## RESA – Ring-infected erythrocyte surface antigen in Plasmodium falciparum

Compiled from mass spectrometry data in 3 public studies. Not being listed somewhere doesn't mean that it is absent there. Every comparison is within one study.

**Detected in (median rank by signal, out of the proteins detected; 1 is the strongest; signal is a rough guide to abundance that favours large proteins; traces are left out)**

* ookinetes — no. 800 of 1400 (1 study)
* gametocytes — no. 1100 of 2400 (1 study)

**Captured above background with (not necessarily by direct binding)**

* Rh5 prodomain-HA pull-down vs untagged 3D7 control, no crosslinker — anti-HA pull-downs from WM382-arrested Plasmodium falciparum schizonts — quantified only in Rh5PD-HA (n=3)